Title: Propylene glycol

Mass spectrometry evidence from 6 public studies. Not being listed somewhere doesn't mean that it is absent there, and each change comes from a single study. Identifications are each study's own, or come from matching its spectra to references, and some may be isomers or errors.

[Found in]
- inflorescence (Arabidopsis thaliana)  1 study
- blood plasma (Homo sapiens)  1 study
- blood serum (Homo sapiens)  1 study
- liver (Homo sapiens)  1 study
- saliva (Homo sapiens)  1 study
- blood (Mus musculus)  1 study
- fruit (Phoenix dactylifera)  1 study